## Proteome of CD4+CCR6+ T cells sorted from peripheral blood of HIV-negative humans [1-311 of 4984]

CD4+ T cells carrying the chemokine receptor CCR6 were isolated by fluorescence-activated cell sorting from cryopreserved peripheral blood mononuclear cells of HIV-negative healthy donors. They served as controls in a study comparing HIV-1 elite controllers, who suppress the virus without treatment, with people on long-term antiretroviral therapy. CCR6 marks mainly memory and Th17-type helper cells, a subset considered more permissive to HIV-1 infection.

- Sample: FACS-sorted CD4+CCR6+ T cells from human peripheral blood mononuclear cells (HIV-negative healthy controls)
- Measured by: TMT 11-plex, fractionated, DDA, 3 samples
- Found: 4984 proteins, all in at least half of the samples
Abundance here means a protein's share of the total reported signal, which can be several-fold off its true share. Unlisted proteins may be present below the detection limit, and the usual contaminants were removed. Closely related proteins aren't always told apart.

| gene name | description | abundance (%) |
| --- | --- | --- |
| AHNAK | Neuroblast differentiation-associated protein AHNAK | 1.9 |
| H4C1 | Histone H4 | 1.4 |
| MYH9 | Myosin-9 | 1.2 |
| VIM | Vimentin | 1.1 |
| H2AC12 | Histone H2A type 1-H | 0.87 |
| FLNA | Filamin-A | 0.76 |
| GAPDH | Glyceraldehyde-3-phosphate dehydrogenase | 0.66 |
| ANXA6 | Annexin A6 | 0.62 |
| TLN1 | Talin-1 | 0.54 |
| LCP1 | Plastin-2 | 0.52 |
| PGK1 | Phosphoglycerate kinase 1 | 0.52 |
| PLEC | Plectin | 0.52 |
| CFL1 | Cofilin-1 | 0.49 |
| PPIA | Peptidyl-prolyl cis-trans isomerase A | 0.49 |
| ENO1 | Alpha-enolase | 0.46 |
| PKM | Pyruvate kinase PKM | 0.45 |
| MSN | Moesin | 0.42 |
| SAMHD1 | Deoxynucleoside triphosphate triphosphohydrolase SAMHD1 | 0.41 |
| ANXA1 | Annexin A1 | 0.41 |
| HMGB1 | High mobility group protein B1 | 0.41 |
| EEF2 | Elongation factor 2 | 0.39 |
| PFN1 | Profilin-1 | 0.38 |
| HNRNPU | Heterogeneous nuclear ribonucleoprotein U | 0.38 |
| LMNB1 | Lamin-B1 | 0.37 |
| HNRNPC | Heterogeneous nuclear ribonucleoproteins C1/C2 | 0.37 |
| LDHB | L-lactate dehydrogenase B chain | 0.37 |
| CORO1A | Coronin-1A | 0.36 |
| PRKDC | DNA-dependent protein kinase catalytic subunit | 0.35 |
| LMNA | Prelamin-A/C | 0.35 |
| NCL | Nucleolin | 0.35 |
| TPI1 | Triosephosphate isomerase | 0.35 |
| H1-5 | Histone H1.5 | 0.34 |
| CAP1 | Adenylyl cyclase-associated protein 1 | 0.33 |
| ARHGDIB | Rho GDP-dissociation inhibitor 2 | 0.31 |
| HSPA8 | Heat shock cognate 71 kDa protein | 0.31 |
| ANXA2 | Annexin A2 | 0.3 |
| SPTAN1 | Spectrin alpha chain, non-erythrocytic 1 | 0.3 |
| HSPD1 | 60 kDa heat shock protein, mitochondrial | 0.29 |
| CALM1 | Calmodulin-1 | 0.28 |
| WDR1 | WD repeat-containing protein 1 | 0.27 |
| XRCC5 | X-ray repair cross-complementing protein 5 | 0.27 |
| PTPRC | Receptor-type tyrosine-protein phosphatase C | 0.27 |
| IQGAP1 | Ras GTPase-activating-like protein IQGAP1 | 0.26 |
| HNRNPA2B1 | Heterogeneous nuclear ribonucleoproteins A2/B1 | 0.26 |
| XRCC6 | X-ray repair cross-complementing protein 6 | 0.25 |
| HNRNPM | Heterogeneous nuclear ribonucleoprotein M | 0.25 |
| PARP1 | Poly [ADP-ribose] polymerase 1 | 0.25 |
| ACTN4 | Alpha-actinin-4 | 0.25 |
| ATP5F1A | ATP synthase F(1) complex subunit alpha, mitochondrial | 0.25 |
| HSPA5 | Endoplasmic reticulum chaperone BiP | 0.24 |
| SPTBN1 | Spectrin beta chain, non-erythrocytic 1 | 0.24 |
| LDHA | L-lactate dehydrogenase A chain | 0.23 |
| MYL6 | Myosin light polypeptide 6 | 0.23 |
| ALDOA | Fructose-bisphosphate aldolase A | 0.23 |
| YWHAZ | 14-3-3 protein zeta/delta | 0.23 |
| UBA1 | Ubiquitin-like modifier-activating enzyme 1 | 0.23 |
| VCL | Vinculin | 0.23 |
| HSP90AA1 | Heat shock protein HSP 90-alpha | 0.22 |
| RACK1 | Small ribosomal subunit protein RACK1 | 0.22 |
| PDIA3 | Protein disulfide-isomerase A3 | 0.22 |
| ARPC1B | Actin-related protein 2/3 complex subunit 1B | 0.21 |
| TKT | Transketolase | 0.21 |
| DYNC1H1 | Cytoplasmic dynein 1 heavy chain 1 | 0.21 |
| PRDX1 | Peroxiredoxin-1 | 0.21 |
| ATP5F1B | ATP synthase F(1) complex subunit beta, mitochondrial | 0.2 |
| ACTR2 | Actin-related protein 2 | 0.2 |
| TALDO1 | Transaldolase | 0.2 |
| MDH2 | Malate dehydrogenase, mitochondrial | 0.2 |
| PSME1 | Proteasome activator complex subunit 1 | 0.19 |
| CLTC | Clathrin heavy chain 1 | 0.18 |
| NPM1 | Nucleophosmin | 0.18 |
| MACROH2A1 | Core histone macro-H2A.1 | 0.18 |
| HMGB2 | High mobility group protein B2 | 0.18 |
| TMSB4X | Thymosin beta-4 | 0.18 |
| RPL4 | Large ribosomal subunit protein uL4 | 0.17 |
| PRDX2 | Peroxiredoxin-2 | 0.17 |
| HNRNPUL2 | Heterogeneous nuclear ribonucleoprotein U-like protein 2 | 0.17 |
| HP1BP3 | Heterochromatin protein 1-binding protein 3 | 0.17 |
| NUMA1 | Nuclear mitotic apparatus protein 1 | 0.17 |
| RPS3A | Small ribosomal subunit protein eS1 | 0.17 |
| GLUD1 | Glutamate dehydrogenase 1, mitochondrial | 0.17 |
| HK1 | Hexokinase-1 | 0.17 |
| RAN | GTP-binding nuclear protein Ran | 0.16 |
| VCP | Transitional endoplasmic reticulum ATPase | 0.16 |
| P4HB | Protein disulfide-isomerase | 0.16 |
| ACTR3 | Actin-related protein 3 | 0.16 |
| HNRNPA3 | Heterogeneous nuclear ribonucleoprotein A3 | 0.16 |
| PPIB | Peptidyl-prolyl cis-trans isomerase B | 0.16 |
| ARPC2 | Actin-related protein 2/3 complex subunit 2 | 0.16 |
| ACO2 | Aconitate hydratase, mitochondrial | 0.15 |
| TAGLN2 | Transgelin-2 | 0.15 |
| HCLS1 | Hematopoietic lineage cell-specific protein | 0.15 |
| RPS27A | Ubiquitin-ribosomal protein eS31 fusion protein | 0.15 |
| MDH1 | Malate dehydrogenase, cytoplasmic | 0.15 |
| HADHA | Trifunctional enzyme subunit alpha, mitochondrial | 0.15 |
| HSP90AB1 | Heat shock protein HSP 90-beta | 0.15 |
| HSPA9 | Stress-70 protein, mitochondrial | 0.14 |
| EVL | Ena/VASP-like protein | 0.14 |
| DHX9 | ATP-dependent RNA helicase A | 0.14 |
| COTL1 | Coactosin-like protein | 0.14 |
| EEF1A1 | Elongation factor 1-alpha 1 | 0.14 |
| LMNB2 | Lamin-B2 | 0.14 |
| DOCK2 | Dedicator of cytokinesis protein 2 | 0.14 |
| RNF213 | E3 ubiquitin-protein ligase RNF213 | 0.14 |
| TPM3 | Tropomyosin alpha-3 chain | 0.14 |
| CAPZB | F-actin-capping protein subunit beta | 0.14 |
| HNRNPL | Heterogeneous nuclear ribonucleoprotein L | 0.14 |
| RPS3 | Small ribosomal subunit protein uS3 | 0.14 |
| HSP90B1 | Endoplasmin | 0.13 |
| IL16 | Pro-interleukin-16 | 0.13 |
| CCT6A | T-complex protein 1 subunit zeta | 0.13 |
| CALR | Calreticulin | 0.13 |
| PEBP1 | Phosphatidylethanolamine-binding protein 1 | 0.13 |
| SH3KBP1 | SH3 domain-containing kinase-binding protein 1 | 0.13 |
| IDH2 | Isocitrate dehydrogenase [NADP], mitochondrial | 0.13 |
| STIP1 | Stress-induced-phosphoprotein 1 | 0.13 |
| RPL6 | Large ribosomal subunit protein eL6 | 0.13 |
| SERPINB9 | Serpin B9 | 0.13 |
| SYNE2 | Nesprin-2 | 0.13 |
| RPL7A | Large ribosomal subunit protein eL8 | 0.13 |
| ANXA5 | Annexin A5 | 0.13 |
| RPS2 | Small ribosomal subunit protein uS5 | 0.13 |
| SQOR | Sulfide:quinone oxidoreductase, mitochondrial | 0.13 |
| HNRNPD | Heterogeneous nuclear ribonucleoprotein D0 | 0.13 |
| STAT1 | Signal transducer and activator of transcription 1-alpha/beta | 0.13 |
| ILF3 | Interleukin enhancer-binding factor 3 | 0.13 |
| EPRS1 | Bifunctional glutamate/proline--tRNA ligase | 0.12 |
| EZR | Ezrin | 0.12 |
| SNRNP200 | U5 small nuclear ribonucleoprotein 200 kDa helicase | 0.12 |
| RPS11 | Small ribosomal subunit protein uS17 | 0.12 |
| SLC25A3 | Solute carrier family 25 member 3 | 0.12 |
| GOT2 | Aspartate aminotransferase, mitochondrial | 0.12 |
| PRPF8 | Pre-mRNA-processing-splicing factor 8 | 0.12 |
| RPS6 | Small ribosomal subunit protein eS6 | 0.12 |
| RPL5 | Large ribosomal subunit protein uL18 | 0.12 |
| CNN2 | Calponin-2 | 0.12 |
| PDCD6IP | Programmed cell death 6-interacting protein | 0.12 |
| SFPQ | Splicing factor, proline- and glutamine-rich | 0.12 |
| CCT3 | T-complex protein 1 subunit gamma | 0.12 |
| RPL10A | Large ribosomal subunit protein uL1 | 0.12 |
| MYO1G | Unconventional myosin-Ig | 0.12 |
| ACTN1 | Alpha-actinin-1 | 0.11 |
| CAND1 | Cullin-associated NEDD8-dissociated protein 1 | 0.11 |
| DIAPH1 | Protein diaphanous homolog 1 | 0.11 |
| GDI2 | Rab GDP dissociation inhibitor beta | 0.11 |
| DDX17 | Probable ATP-dependent RNA helicase DDX17 | 0.11 |
| PA2G4 | Proliferation-associated protein 2G4 | 0.11 |
| LTA4H | Leukotriene A-4 hydrolase | 0.11 |
| CCT8 | T-complex protein 1 subunit theta | 0.11 |
| HNRNPK | Heterogeneous nuclear ribonucleoprotein K | 0.11 |
| TUFM | Elongation factor Tu, mitochondrial | 0.11 |
| VDAC1 | Non-selective voltage-gated ion channel VDAC1 | 0.11 |
| TPR | Nucleoprotein TPR | 0.11 |
| MECP2 | Methyl-CpG-binding protein 2 | 0.11 |
| NNT | NAD(P) transhydrogenase, mitochondrial | 0.11 |
| S100A4 | Protein S100-A4 | 0.11 |
| CCT5 | T-complex protein 1 subunit epsilon | 0.11 |
| HSPE1 | 10 kDa heat shock protein, mitochondrial | 0.11 |
| ESYT1 | Extended synaptotagmin-1 | 0.11 |
| SUB1 | Activated RNA polymerase II transcriptional coactivator p15 | 0.11 |
| PGM2 | Phosphopentomutase | 0.11 |
| FERMT3 | Fermitin family homolog 3 | 0.11 |
| PSIP1 | PC4 and SFRS1-interacting protein | 0.11 |
| RPS19 | Small ribosomal subunit protein eS19 | 0.11 |
| RPL7 | Large ribosomal subunit protein uL30 | 0.11 |
| CANX | Calnexin | 0.11 |
| RPL3 | Large ribosomal subunit protein uL3 | 0.11 |
| EIF3A | Eukaryotic translation initiation factor 3 subunit A | 0.11 |
| RPA1 | Replication protein A 70 kDa DNA-binding subunit | 0.11 |
| HSPA1A | Heat shock 70 kDa protein 1A | 0.11 |
| RPS4X | Small ribosomal subunit protein eS4, X isoform | 0.1 |
| TES | Testin | 0.1 |
| ALDH9A1 | 4-trimethylaminobutyraldehyde dehydrogenase | 0.1 |
| TCP1 | T-complex protein 1 subunit alpha | 0.1 |
| SERPINB1 | Leukocyte elastase inhibitor | 0.1 |
| RPL13A | Large ribosomal subunit protein uL13 | 0.1 |
| CSK | Tyrosine-protein kinase CSK | 0.1 |
| HADHB | Trifunctional enzyme subunit beta, mitochondrial | 0.1 |
| PSME2 | Proteasome activator complex subunit 2 | 0.1 |
| PDIA4 | Protein disulfide-isomerase A4 | 0.1 |
| SF3B3 | Splicing factor 3B subunit 3 | 0.1 |
| PTPN6 | Tyrosine-protein phosphatase non-receptor type 6 | 0.1 |
| CCT4 | T-complex protein 1 subunit delta | 0.1 |
| EIF5A | Eukaryotic translation initiation factor 5A-1 | 0.1 |
| SMCHD1 | Structural maintenance of chromosomes flexible hinge domain-containing protein 1 | 0.1 |
| ANXA11 | Annexin A11 | 0.1 |
| ITGB2 | Integrin beta-2 | 0.1 |
| SEPTIN7 | Septin-7 | 0.1 |
| MVP | Major vault protein | 0.099 |
| COPA | Coatomer subunit alpha | 0.099 |
| RPS13 | Small ribosomal subunit protein uS15 | 0.098 |
| SUCLG2 | Succinate--CoA ligase [GDP-forming] subunit beta, mitochondrial | 0.098 |
| DDB1 | DNA damage-binding protein 1 | 0.098 |
| RANBP2 | E3 SUMO-protein ligase RanBP2 | 0.098 |
| ARHGEF1 | Rho guanine nucleotide exchange factor 1 | 0.098 |
| GANAB | Neutral alpha-glucosidase AB | 0.097 |
| ATIC | Bifunctional purine biosynthesis protein ATIC | 0.097 |
| SEPTIN9 | Septin-9 | 0.096 |
| ILF2 | Interleukin enhancer-binding factor 2 | 0.095 |
| IQGAP2 | Ras GTPase-activating-like protein IQGAP2 | 0.095 |
| SLFN5 | Schlafen family member 5 | 0.095 |
| PABPC1 | Polyadenylate-binding protein 1 | 0.095 |
| RPL17 | Large ribosomal subunit protein uL22 | 0.095 |
| RECQL | ATP-dependent DNA helicase Q1 | 0.095 |
| IFI16 | Gamma-interferon-inducible protein 16 | 0.095 |
| NOP56 | Nucleolar protein 56 | 0.095 |
| UBE2N | Ubiquitin-conjugating enzyme E2 N | 0.094 |
| PRDX3 | Thioredoxin-dependent peroxide reductase, mitochondrial | 0.094 |
| PARK7 | Parkinson disease protein 7 | 0.094 |
| ARHGDIA | Rho GDP-dissociation inhibitor 1 | 0.093 |
| SRSF1 | Serine/arginine-rich splicing factor 1 | 0.093 |
| CCT2 | T-complex protein 1 subunit beta | 0.093 |
| CCT7 | T-complex protein 1 subunit eta | 0.092 |
| LRPPRC | Leucine-rich PPR motif-containing protein, mitochondrial | 0.091 |
| FBL | rRNA 2'-O-methyltransferase fibrillarin | 0.091 |
| CLIC1 | Chloride intracellular channel protein 1 | 0.09 |
| RPL13 | Large ribosomal subunit protein eL13 | 0.09 |
| H1-10 | Histone H1.10 | 0.09 |
| RPLP0 | Large ribosomal subunit protein uL10 | 0.09 |
| GPI | Glucose-6-phosphate isomerase | 0.089 |
| SSB | Lupus La protein | 0.089 |
| RPS16 | Small ribosomal subunit protein uS9 | 0.089 |
| SND1 | Staphylococcal nuclease domain-containing protein 1 | 0.089 |
| DDX1 | ATP-dependent RNA helicase DDX1 | 0.087 |
| OGDH | 2-oxoglutarate dehydrogenase complex component E1 | 0.087 |
| SMC3 | Structural maintenance of chromosomes protein 3 | 0.087 |
| SOD1 | Superoxide dismutase [Cu-Zn] | 0.086 |
| SF3B1 | Splicing factor 3B subunit 1 | 0.086 |
| GSTK1 | Glutathione S-transferase kappa 1 | 0.085 |
| GLOD4 | Glyoxalase domain-containing protein 4 | 0.085 |
| TRIM28 | Transcription intermediary factor 1-beta | 0.085 |
| NONO | Non-POU domain-containing octamer-binding protein | 0.084 |
| DECR1 | 2,4-dienoyl-CoA reductase [(3E)-enoyl-CoA-producing], mitochondrial | 0.084 |
| APOB | Apolipoprotein B-100 | 0.084 |
| SMC1A | Structural maintenance of chromosomes protein 1A | 0.084 |
| VDAC3 | Non-selective voltage-gated ion channel VDAC3 | 0.083 |
| NDUFS1 | NADH-ubiquinone oxidoreductase 75 kDa subunit, mitochondrial | 0.083 |
| S100A8 | Protein S100-A8 | 0.083 |
| YWHAB | 14-3-3 protein beta/alpha | 0.082 |
| PRKCSH | Glucosidase 2 subunit beta | 0.082 |
| SDHA | Succinate dehydrogenase [ubiquinone] flavoprotein subunit, mitochondrial | 0.082 |
| TRAF3IP3 | TRAF3-interacting JNK-activating modulator | 0.081 |
| LSP1 | Lymphocyte-specific protein 1 | 0.081 |
| CAPN1 | Calpain-1 catalytic subunit | 0.081 |
| APEX1 | DNA repair nuclease/redox regulator APEX1 | 0.081 |
| HNRNPUL1 | Heterogeneous nuclear ribonucleoprotein U-like protein 1 | 0.081 |
| RPLP2 | Large ribosomal subunit protein P2 | 0.081 |
| S100A11 | Protein S100-A11 | 0.081 |
| FUBP1 | Far upstream element-binding protein 1 | 0.081 |
| HCFC1 | Host cell factor 1 | 0.08 |
| VDAC2 | Non-selective voltage-gated ion channel VDAC2 | 0.08 |
| HNRNPR | Heterogeneous nuclear ribonucleoprotein R | 0.08 |
| SARS1 | Serine--tRNA ligase, cytoplasmic | 0.08 |
| ACADVL | Very long-chain specific acyl-CoA dehydrogenase, mitochondrial | 0.08 |
| CAPN2 | Calpain-2 catalytic subunit | 0.08 |
| RPL23A | Large ribosomal subunit protein uL23 | 0.08 |
| COPB2 | Coatomer subunit beta' | 0.08 |
| ACAA2 | 3-ketoacyl-CoA thiolase, mitochondrial | 0.079 |
| YARS1 | Tyrosine--tRNA ligase, cytoplasmic | 0.079 |
| RPS18 | Small ribosomal subunit protein uS13 | 0.079 |
| TMPO | Lamina-associated polypeptide 2, isoform alpha | 0.079 |
| DGKA | Diacylglycerol kinase alpha | 0.078 |
| ARHGAP45 | Rho GTPase-activating protein 45 | 0.078 |
| UGGT1 | UDP-glucose:glycoprotein glucosyltransferase 1 | 0.078 |
| RPL8 | Large ribosomal subunit protein uL2 | 0.078 |
| ADH5 | Alcohol dehydrogenase class-3 | 0.077 |
| UBTF | Nucleolar transcription factor 1 | 0.077 |
| TFAM | Transcription factor A, mitochondrial | 0.076 |
| NUP210 | Nuclear pore membrane glycoprotein 210 | 0.076 |
| RPS9 | Small ribosomal subunit protein uS4 | 0.076 |
| APRT | Adenine phosphoribosyltransferase | 0.076 |
| AHCY | Adenosylhomocysteinase | 0.075 |
| RTCB | RNA-splicing ligase RtcB homolog | 0.075 |
| GSTP1 | Glutathione S-transferase P | 0.075 |
| H2AC6 | Histone H2A type 1-C | 0.075 |
| PRDX6 | Peroxiredoxin-6 | 0.075 |
| RPSA | Small ribosomal subunit protein uS2 | 0.075 |
| CAPZA1 | F-actin-capping protein subunit alpha-1 | 0.075 |
| HMGN2 | Non-histone chromosomal protein HMG-17 | 0.074 |
| PSMA6 | Proteasome subunit alpha type-6 | 0.074 |
| RPN1 | Dolichyl-diphosphooligosaccharide--protein glycosyltransferase subunit 1 | 0.074 |
| ATP5PD | ATP synthase peripheral stalk subunit d, mitochondrial | 0.074 |
| SF3B2 | Splicing factor 3B subunit 2 | 0.073 |
| PGAM1 | Phosphoglycerate mutase 1 | 0.073 |
| HDGF | Hepatoma-derived growth factor | 0.073 |
| TOP2B | DNA topoisomerase 2-beta | 0.073 |
| ARPC3 | Actin-related protein 2/3 complex subunit 3 | 0.073 |
| FYB1 | FYN-binding protein 1 | 0.072 |
| EIF3B | Eukaryotic translation initiation factor 3 subunit B | 0.072 |
| KPNB1 | Importin subunit beta-1 | 0.071 |
| GSTO1 | Glutathione S-transferase omega-1 | 0.071 |
| ACLY | ATP-citrate synthase | 0.07 |
| INPP5D | Phosphatidylinositol 3,4,5-trisphosphate 5-phosphatase 1 | 0.07 |
| PCBP1 | Poly(rC)-binding protein 1 | 0.07 |
| FMNL1 | Formin-like protein 1 | 0.07 |
| RUVBL2 | RuvB-like 2 | 0.07 |
| ZAP70 | Tyrosine-protein kinase ZAP-70 | 0.07 |
| PPP2R1A | Serine/threonine-protein phosphatase 2A 65 kDa regulatory subunit A alpha isoform | 0.07 |
| RPS12 | Small ribosomal subunit protein eS12 | 0.07 |
| CNDP2 | Cytosolic non-specific dipeptidase | 0.07 |
| DOCK8 | Dedicator of cytokinesis protein 8 | 0.07 |
| GBP1 | Guanylate-binding protein 1 | 0.069 |
| CS | Citrate synthase, mitochondrial | 0.069 |
| STK4 | Serine/threonine-protein kinase 4 | 0.069 |
| DBNL | Drebrin-like protein | 0.069 |
| RHOA | Transforming protein RhoA | 0.069 |
| EFTUD2 | 116 kDa U5 small nuclear ribonucleoprotein component | 0.068 |
| GSR | Glutathione reductase, mitochondrial | 0.068 |
| DHX15 | ATP-dependent RNA helicase DHX15 | 0.068 |
| ARPC4 | Actin-related protein 2/3 complex subunit 4 | 0.068 |
| AK2 | Adenylate kinase 2, mitochondrial | 0.068 |

Cytoskeletal and motility proteins lead the list, including AHNAK, myosin-9, vimentin, filamin-A, talin-1 and the leukocyte actin-bundler plastin-2. Core histones, glycolytic enzymes such as GAPDH, PGK1 and enolase, and the leukocyte markers coronin-1A and CD45 (PTPRC) also rank near the top. The HIV-1 restriction factor SAMHD1 is among the more abundant proteins.